== I79_009027, Septin-5 in Cricetulus griseus ==

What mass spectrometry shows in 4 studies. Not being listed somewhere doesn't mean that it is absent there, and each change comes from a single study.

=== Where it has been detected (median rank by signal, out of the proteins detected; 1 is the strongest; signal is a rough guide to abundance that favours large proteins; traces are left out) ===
CHO-K1 cells [#2500 of 4400 (3 studies, 1700 to 3800)]
CHO-K1GS cells [#2800 of 4700 (1 study)]

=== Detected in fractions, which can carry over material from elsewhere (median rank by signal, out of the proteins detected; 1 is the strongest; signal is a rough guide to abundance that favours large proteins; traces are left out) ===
CHO cells, subcellular fractions pooled [#1300 of 4600 (1 study)]